NET1 – Nucleolar protein NET1 in Saccharomyces cerevisiae [P47035]

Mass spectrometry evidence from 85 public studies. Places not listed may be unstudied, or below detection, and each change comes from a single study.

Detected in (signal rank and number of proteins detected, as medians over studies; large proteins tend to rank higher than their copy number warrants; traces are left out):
* meiotic cells; #860 of 2600 (1 study)
* cultured cells; #1000 of 3300 (67 studies, middle half 860 to 1400)
* colonies; #1000 of 2500 (1 study)

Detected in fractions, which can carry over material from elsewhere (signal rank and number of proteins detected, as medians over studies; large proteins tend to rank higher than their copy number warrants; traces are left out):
* cultured cells, crude membranes; #37 of 3500 (1 study)
* cultured cells, chromatin; #120 of 4300 (2 studies, 100 to 140)
* cultured cells, carbonate-washed membranes; #130 of 2900 (1 study)
* cultured cells, ER membranes, Rtn1 immunoisolation; #290 of 2300 (1 study)
* cultured cells, ER membranes, Elo3 immunoisolation; #320 of 2100 (1 study)
* cultured cells, mitochondria; #680 of 3000 (1 study)
* cultured cells, insoluble fraction; #750 of 3000 (2 studies, 660 to 830)
* cultured cells, 12,000 g pellet; #890 of 3600 (1 study)
* cultured cells, 24,000 g pellet; #880 of 3400 (1 study)
* cultured cells, 1,000 g pellet; #1000 of 3900 (1 study)
* cultured cells, 6,000 g pellet; #1100 of 4000 (1 study)

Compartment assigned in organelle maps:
* nucleus; yeast cells

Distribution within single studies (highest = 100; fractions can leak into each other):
* fractions of cultured cells: ER membranes, Rtn1 immunoisolation 100, crude membranes 41, carbonate-washed membranes 23, whole 17
* fractions of cultured cells: 1,000 g pellet 100, 6,000 g pellet 79, 3,000 g pellet 78, 12,000 g pellet 78, down to cytosol 26

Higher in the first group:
* 42 °C for 30 min vs 25 °C, in Saccharomyces cerevisiae cultures (total lysate): 2.3-fold (n=3)
* 4 h at 37 °C vs 25 °C, wild type, in BY4741 yeast cells grown in glycerol medium: 7.9-fold (n=4)

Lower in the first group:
* Zeocin vs untreated, in wild-type cells, in chromatin fraction of alpha-factor G1-arrested Saccharomyces cerevisiae cells: 3.4-fold (n=3)
* 42 °C for 60 min vs 25 °C, Hsf1-depleted Msn2/4-deleted cells, in Saccharomyces cerevisiae cells: 2.5-fold (n=3)
* desiccated and rehydrated soluble fraction vs total lysate, in clarified lysate of Saccharomyces cerevisiae BY4742 cells from log-phase culture: 2.6-fold (n=3)

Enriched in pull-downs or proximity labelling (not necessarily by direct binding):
* GFP-Sgt1 pull-down vs GFP alone, at 30 °C, in anti-GFP pull-downs from Saccharomyces cerevisiae cells expressing GFP or GFP-Sgt1: 3.6-fold (n=4)
* GFP-Sgt1 pull-down vs GFP alone, after heat shock at 42 °C for 30 min, in anti-GFP pull-downs from Saccharomyces cerevisiae cells expressing GFP or GFP-Sgt1: 9.2-fold (n=4)
* Dhh1-TAP pull-down vs total extract, in TAP-tag purifications from Saccharomyces cerevisiae cells vs total protein extract of Saccharomyces cerevisiae cells: 4-fold (n=3)
* GFP-Psf2 pull-down vs untagged control, S phase, in anti-GFP pull-downs from Saccharomyces cerevisiae cells: 2.5-fold (n=3)
* GFP-Psf2 pull-down vs untagged control, hydroxyurea-arrested S phase, in anti-GFP pull-downs from Saccharomyces cerevisiae cells: 7.3-fold (n=3)
* Xrn1-TAP eluate vs total cell extract, post-diauxic shift, in Xrn1-TAP affinity purifications from Saccharomyces cerevisiae (BY4741 background) vs total cell extracts of Saccharomyces cerevisiae Xrn1-TAP strain (BY4741 background): quantified only in Xrn1-TAP eluate (n=3)
* Tpk1-TurboID pull-down vs wild type without TurboID, in streptavidin pull-downs from Saccharomyces cerevisiae cells: 2.4-fold (n=2)
* Tpk2-TurboID pull-down vs wild type without TurboID, in streptavidin pull-downs from Saccharomyces cerevisiae cells: 5.9-fold (n=2)

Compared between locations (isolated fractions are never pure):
* pellet vs supernatant fraction, unstressed, in high-speed sedimentation fractions of cross-linked lysate of Saccharomyces cerevisiae cells expressing Myc-tagged Tpk3: quantified only in pellet unstressed (n=3)

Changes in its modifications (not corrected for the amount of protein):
* S1026 phosphorylation (P47035): starvation vs exponential growth, in Saccharomyces cerevisiae BY4741 cells: 4.2-fold higher (n=2)
* S1032 phosphorylation (P47035): nocodazole mitotic arrest (90 min) vs early S-phase (30 min) after release from G1, in W303 Saccharomyces cerevisiae cells synchronized in G1 with alpha factor and released: 3.5-fold higher (n=3)
* S1032 phosphorylation (P47035): 80 min (anaphase I) vs 50 min (metaphase I) after prophase I release, in meiotic Saccharomyces cerevisiae SK1 GAL-NDT80 GAL4.ER cells synchronised by prophase I arrest and release: 2-fold higher (n=2)
* S1032 phosphorylation (P47035): 8 days of starvation vs exponential growth, both untreated, in Saccharomyces cerevisiae cells grown in SD medium: 20-fold lower (n=3)
* S1032 phosphorylation (P47035): starvation vs exponential growth, in Saccharomyces cerevisiae BY4741 cells: 22-fold lower (n=2)
* S1055 phosphorylation (P47035): starvation vs exponential growth, in Saccharomyces cerevisiae BY4741 cells: 2.4-fold lower (n=2)
* S1056 phosphorylation (P47035): starvation vs exponential growth, in Saccharomyces cerevisiae BY4741 cells: quantified only in Exponential (n=2)
* S1059 phosphorylation (P47035): starvation vs exponential growth, in Saccharomyces cerevisiae BY4741 cells: 1.7-fold lower (n=2)
* S1066 phosphorylation (P47035): heat shock vs exponential growth, both untreated, in Saccharomyces cerevisiae cells grown in SD medium: 3.3-fold lower (n=3)
* S1082 phosphorylation (P47035): nitrogen starvation vs exponential growth, wild type, in Saccharomyces cerevisiae wild-type cells grown in synthetic dextrose complete medium: 1.6-fold lower (n=6)
* S1082 phosphorylation (P47035): starvation vs exponential growth, in Saccharomyces cerevisiae BY4741 cells: 2.1-fold higher (n=2)
* S1085 phosphorylation (P47035): starvation vs exponential growth, in Saccharomyces cerevisiae BY4741 cells: 5.5-fold higher (n=2)
* S1164 phosphorylation (P47035): rapamycin for 1 h vs untreated, in npr1 deletion cells, in Saccharomyces cerevisiae cells grown in synthetic dextrose complete medium: 1.6-fold lower (n=3)
* S1164 phosphorylation (P47035): nocodazole mitotic arrest (90 min) vs early S-phase (30 min) after release from G1, in W303 Saccharomyces cerevisiae cells synchronized in G1 with alpha factor and released: 1.6-fold higher (n=3)
* S1164 phosphorylation (P47035): nitrogen starvation vs exponential growth, wild type, in Saccharomyces cerevisiae wild-type cells grown in synthetic dextrose complete medium: 1.6-fold lower (n=6)
* S166 phosphorylation (P47035): heat shock vs exponential growth, both untreated, in Saccharomyces cerevisiae cells grown in SD medium: 2.5-fold lower (n=3)
* S166 phosphorylation (P47035): starvation vs exponential growth, in Saccharomyces cerevisiae BY4741 cells: quantified only in Exponential (n=2)
* S178 phosphorylation (P47035): rim15 deletion vs wild type, both treated with rapamycin for 1 h, in Saccharomyces cerevisiae cells grown in synthetic dextrose complete medium: 5-fold lower (n=3)
* S228 phosphorylation (P47035): rapamycin for 1 h vs untreated, in npr1 deletion cells, in Saccharomyces cerevisiae cells grown in synthetic dextrose complete medium: 2.3-fold higher (n=3)
* S228 phosphorylation (P47035): nitrogen starvation vs exponential growth, wild type, in Saccharomyces cerevisiae wild-type cells grown in synthetic dextrose complete medium: 1.6-fold higher (n=6)
* S231 phosphorylation (P47035): starvation vs exponential growth, in Saccharomyces cerevisiae BY4741 cells: 2.6-fold lower (n=2)
* S242 phosphorylation (P47035): nitrogen starvation vs exponential growth, wild type, in Saccharomyces cerevisiae wild-type cells grown in synthetic dextrose complete medium: 1.6-fold lower (n=6)
* S242 phosphorylation (P47035): starvation vs exponential growth, in Saccharomyces cerevisiae BY4741 cells: quantified only in Exponential (n=2)
* S252 phosphorylation (P47035): nocodazole mitotic arrest (90 min) vs early S-phase (30 min) after release from G1, in W303 Saccharomyces cerevisiae cells synchronized in G1 with alpha factor and released: 3.9-fold higher (n=3)
* S252 phosphorylation (P47035): starvation vs exponential growth, in Saccharomyces cerevisiae BY4741 cells: quantified only in Exponential (n=2)
* S259 phosphorylation (P47035): rim15 deletion vs wild type, both treated with rapamycin for 1 h, in Saccharomyces cerevisiae cells grown in synthetic dextrose complete medium: 5.7-fold lower (n=3)
* S269 phosphorylation (P47035): nitrogen starvation vs exponential growth, wild type, in Saccharomyces cerevisiae wild-type cells grown in synthetic dextrose complete medium: 2.1-fold lower (n=6)
* S270 phosphorylation (P47035): nitrogen starvation vs exponential growth, wild type, in Saccharomyces cerevisiae wild-type cells grown in synthetic dextrose complete medium: 1.7-fold lower (n=6)
* S31 phosphorylation (P47035): nitrogen starvation vs exponential growth, wild type, in Saccharomyces cerevisiae wild-type cells grown in synthetic dextrose complete medium: 1.8-fold lower (n=6)
* S317 phosphorylation (P47035): rim15 deletion vs wild type, both treated with rapamycin for 1 h, in Saccharomyces cerevisiae cells grown in synthetic dextrose complete medium: 5.3-fold lower (n=3)
* S317 phosphorylation (P47035): starvation vs exponential growth, in Saccharomyces cerevisiae BY4741 cells: quantified only in Exponential (n=2)
* S362 phosphorylation (P47035): rim15 deletion vs wild type, both treated with rapamycin for 1 h, in Saccharomyces cerevisiae cells grown in synthetic dextrose complete medium: 5.7-fold lower (n=3)
* S362 phosphorylation (P47035): starvation vs exponential growth, in Saccharomyces cerevisiae BY4741 cells: quantified only in Exponential (n=2)
* S385 phosphorylation (P47035): nocodazole mitotic arrest (90 min) vs early S-phase (30 min) after release from G1, in W303 Saccharomyces cerevisiae cells synchronized in G1 with alpha factor and released: 1.4-fold higher (n=3)
* S385 phosphorylation (P47035): 8 days of starvation vs exponential growth, both untreated, in Saccharomyces cerevisiae cells grown in SD medium: 6.4-fold lower (n=3)
* S385 phosphorylation (P47035): nitrogen starvation vs exponential growth, wild type, in Saccharomyces cerevisiae wild-type cells grown in synthetic dextrose complete medium: 1.6-fold lower (n=6)
* S385 phosphorylation (P47035): starvation vs exponential growth, in Saccharomyces cerevisiae BY4741 cells: quantified only in Exponential (n=2)
* S388 phosphorylation (P47035): nitrogen starvation vs exponential growth, wild type, in Saccharomyces cerevisiae wild-type cells grown in synthetic dextrose complete medium: 1.8-fold lower (n=6)
* S437 phosphorylation (P47035): starvation vs exponential growth, in Saccharomyces cerevisiae BY4741 cells: 14-fold higher (n=2)
* S439 phosphorylation (P47035): nocodazole mitotic arrest (90 min) vs early S-phase (30 min) after release from G1, in W303 Saccharomyces cerevisiae cells synchronized in G1 with alpha factor and released: 2.4-fold lower (n=3)
* S439 phosphorylation (P47035): heat shock vs exponential growth, both untreated, in Saccharomyces cerevisiae cells grown in SD medium: 2.7-fold lower (n=3)
* S439 phosphorylation (P47035): nitrogen starvation vs exponential growth, wild type, in Saccharomyces cerevisiae wild-type cells grown in synthetic dextrose complete medium: 3.5-fold lower (n=6)
* S439 phosphorylation (P47035): starvation vs exponential growth, in Saccharomyces cerevisiae BY4741 cells: 1.9-fold lower (n=2)
* S440 phosphorylation (P47035): rim15 deletion vs wild type, both treated with rapamycin for 1 h, in Saccharomyces cerevisiae cells grown in synthetic dextrose complete medium: 3-fold lower (n=3)
* S440 phosphorylation (P47035): starvation vs exponential growth, in Saccharomyces cerevisiae BY4741 cells: 2.5-fold higher (n=2)
* S447 phosphorylation (P47035): nocodazole mitotic arrest (90 min) vs early S-phase (30 min) after release from G1, in W303 Saccharomyces cerevisiae cells synchronized in G1 with alpha factor and released: 2-fold higher (n=3)
* S447 phosphorylation (P47035): starvation vs exponential growth, in Saccharomyces cerevisiae BY4741 cells: quantified only in Exponential (n=2)
* S452 phosphorylation (P47035): starvation vs exponential growth, in Saccharomyces cerevisiae BY4741 cells: quantified only in Exponential (n=2)
* S474 phosphorylation (P47035): nitrogen starvation vs exponential growth, wild type, in Saccharomyces cerevisiae wild-type cells grown in synthetic dextrose complete medium: 1.8-fold lower (n=6)
* S48 phosphorylation (P47035): heat shock vs exponential growth, both untreated, in Saccharomyces cerevisiae cells grown in SD medium: quantified only in exponential untreated (n=3)
* S48 phosphorylation (P47035): nitrogen starvation vs exponential growth, wild type, in Saccharomyces cerevisiae wild-type cells grown in synthetic dextrose complete medium: 1.6-fold lower (n=6)
* S497 phosphorylation (P47035): 8 days of starvation vs exponential growth, both untreated, in Saccharomyces cerevisiae cells grown in SD medium: 3.7-fold lower (n=3)
* S497 phosphorylation (P47035): starvation vs exponential growth, in Saccharomyces cerevisiae BY4741 cells: 2.3-fold lower (n=2)
* S511 phosphorylation (P47035): nitrogen starvation vs exponential growth, wild type, in Saccharomyces cerevisiae wild-type cells grown in synthetic dextrose complete medium: 2.3-fold lower (n=6)
* S56 phosphorylation (P47035): rapamycin for 1 h vs untreated, in npr1 deletion cells, in Saccharomyces cerevisiae cells grown in synthetic dextrose complete medium: 1.8-fold higher (n=3)
* S561 phosphorylation (P47035): starvation vs exponential growth, in Saccharomyces cerevisiae BY4741 cells: 13-fold higher (n=2)
* S60 phosphorylation (P47035): heat shock vs exponential growth, both untreated, in Saccharomyces cerevisiae cells grown in SD medium: quantified only in exponential untreated (n=3)
* S60 phosphorylation (P47035): nitrogen starvation vs exponential growth, wild type, in Saccharomyces cerevisiae wild-type cells grown in synthetic dextrose complete medium: 1.6-fold lower (n=6)
* S60 phosphorylation (P47035): starvation vs exponential growth, in Saccharomyces cerevisiae BY4741 cells: quantified only in Exponential (n=2)
* S611 phosphorylation (P47035): heat shock vs exponential growth, both untreated, in Saccharomyces cerevisiae cells grown in SD medium: quantified only in exponential untreated (n=3)
* S613 phosphorylation (P47035): nitrogen starvation vs exponential growth, wild type, in Saccharomyces cerevisiae wild-type cells grown in synthetic dextrose complete medium: 1.6-fold lower (n=6)
* S679 phosphorylation (P47035): nitrogen starvation vs exponential growth, wild type, in Saccharomyces cerevisiae wild-type cells grown in synthetic dextrose complete medium: 1.7-fold lower (n=6)
* S734 phosphorylation (P47035): rapamycin for 1 h vs untreated, in npr1 deletion cells, in Saccharomyces cerevisiae cells grown in synthetic dextrose complete medium: 2-fold higher (n=3)
* S734 phosphorylation (P47035): starvation vs exponential growth, in Saccharomyces cerevisiae BY4741 cells: 6.5-fold higher (n=2)
* S744 phosphorylation (P47035): rim15 deletion vs wild type, both treated with rapamycin for 1 h, in Saccharomyces cerevisiae cells grown in synthetic dextrose complete medium: 3-fold lower (n=3)
* S744 phosphorylation (P47035): heat shock vs exponential growth, both untreated, in Saccharomyces cerevisiae cells grown in SD medium: 6.6-fold lower (n=3)
* S744 phosphorylation (P47035): nitrogen starvation vs exponential growth, wild type, in Saccharomyces cerevisiae wild-type cells grown in synthetic dextrose complete medium: 1.8-fold lower (n=6)
* S747 phosphorylation (P47035): nitrogen starvation vs exponential growth, wild type, in Saccharomyces cerevisiae wild-type cells grown in synthetic dextrose complete medium: 1.7-fold lower (n=6)
* S747 phosphorylation (P47035): starvation vs exponential growth, in Saccharomyces cerevisiae BY4741 cells: 5.8-fold higher (n=2)
* S758 phosphorylation (P47035): nitrogen starvation vs exponential growth, wild type, in Saccharomyces cerevisiae wild-type cells grown in synthetic dextrose complete medium: 1.9-fold lower (n=6)
* S784 phosphorylation (P47035): nitrogen starvation vs exponential growth, wild type, in Saccharomyces cerevisiae wild-type cells grown in synthetic dextrose complete medium: 1.8-fold lower (n=6)
* S785 phosphorylation (P47035): nitrogen starvation vs exponential growth, wild type, in Saccharomyces cerevisiae wild-type cells grown in synthetic dextrose complete medium: 2.6-fold lower (n=6)
* S785 phosphorylation (P47035): starvation vs exponential growth, in Saccharomyces cerevisiae BY4741 cells: 3.5-fold higher (n=2)
* S789 phosphorylation (P47035): nitrogen starvation vs exponential growth, wild type, in Saccharomyces cerevisiae wild-type cells grown in synthetic dextrose complete medium: 2.2-fold lower (n=6)
* S798 phosphorylation (P47035): nitrogen starvation vs exponential growth, wild type, in Saccharomyces cerevisiae wild-type cells grown in synthetic dextrose complete medium: 3.1-fold lower (n=6)
* S830 phosphorylation (P47035): 8 days of starvation vs exponential growth, both untreated, in Saccharomyces cerevisiae cells grown in SD medium: quantified only in exponential untreated (n=3)
* S830 phosphorylation (P47035): heat shock vs exponential growth, both untreated, in Saccharomyces cerevisiae cells grown in SD medium: 1.8-fold lower (n=3)
* S830 phosphorylation (P47035): starvation vs exponential growth, in Saccharomyces cerevisiae BY4741 cells: 30-fold lower (n=2)
* S840 phosphorylation (P47035): nitrogen starvation vs exponential growth, wild type, in Saccharomyces cerevisiae wild-type cells grown in synthetic dextrose complete medium: 2.1-fold lower (n=6)
* T1017 phosphorylation (P47035): nocodazole mitotic arrest (90 min) vs early S-phase (30 min) after release from G1, in W303 Saccharomyces cerevisiae cells synchronized in G1 with alpha factor and released: 2.7-fold higher (n=3)
* T1017 phosphorylation (P47035): nitrogen starvation vs exponential growth, wild type, in Saccharomyces cerevisiae wild-type cells grown in synthetic dextrose complete medium: 1.7-fold lower (n=6)
* T1042 phosphorylation (P47035): nocodazole mitotic arrest (90 min) vs early S-phase (30 min) after release from G1, in W303 Saccharomyces cerevisiae cells synchronized in G1 with alpha factor and released: 3-fold higher (n=3)
* T1042 phosphorylation (P47035): starvation vs exponential growth, in Saccharomyces cerevisiae BY4741 cells: 5.1-fold lower (n=2)
* T212 phosphorylation (P47035): nocodazole mitotic arrest (90 min) vs early S-phase (30 min) after release from G1, in W303 Saccharomyces cerevisiae cells synchronized in G1 with alpha factor and released: 3.2-fold higher (n=3)
* T288 phosphorylation (P47035): nitrogen starvation vs exponential growth, wild type, in Saccharomyces cerevisiae wild-type cells grown in synthetic dextrose complete medium: 1.9-fold lower (n=6)
* T297 phosphorylation (P47035): starvation vs exponential growth, in Saccharomyces cerevisiae BY4741 cells: quantified only in Exponential (n=2)
* T304 phosphorylation (P47035): nitrogen starvation vs exponential growth, wild type, in Saccharomyces cerevisiae wild-type cells grown in synthetic dextrose complete medium: 1.6-fold lower (n=6)
* T304 phosphorylation (P47035): starvation vs exponential growth, in Saccharomyces cerevisiae BY4741 cells: quantified only in Exponential (n=2)
* T311 phosphorylation (P47035): nitrogen starvation vs exponential growth, wild type, in Saccharomyces cerevisiae wild-type cells grown in synthetic dextrose complete medium: 1.6-fold lower (n=6)
* T603 phosphorylation (P47035): nitrogen starvation vs exponential growth, wild type, in Saccharomyces cerevisiae wild-type cells grown in synthetic dextrose complete medium: 1.6-fold lower (n=6)
* T62 phosphorylation (P47035): nitrogen starvation vs exponential growth, wild type, in Saccharomyces cerevisiae wild-type cells grown in synthetic dextrose complete medium: 1.6-fold higher (n=6)
* T676 phosphorylation (P47035): nocodazole mitotic arrest (90 min) vs early S-phase (30 min) after release from G1, in W303 Saccharomyces cerevisiae cells synchronized in G1 with alpha factor and released: 2.7-fold higher (n=3)
* T676 phosphorylation (P47035): 8 days of starvation vs exponential growth, both untreated, in Saccharomyces cerevisiae cells grown in SD medium: 1.8-fold higher (n=3)
* T676 phosphorylation (P47035): nitrogen starvation vs exponential growth, wild type, in Saccharomyces cerevisiae wild-type cells grown in synthetic dextrose complete medium: 1.5-fold lower (n=6)
* T676 phosphorylation (P47035): starvation vs exponential growth, in Saccharomyces cerevisiae BY4741 cells: 7.7-fold lower (n=2)
* T787 phosphorylation (P47035): nitrogen starvation vs exponential growth, wild type, in Saccharomyces cerevisiae wild-type cells grown in synthetic dextrose complete medium: 2-fold lower (n=6)
* T839 phosphorylation (P47035): nitrogen starvation vs exponential growth, wild type, in Saccharomyces cerevisiae wild-type cells grown in synthetic dextrose complete medium: 2-fold lower (n=6)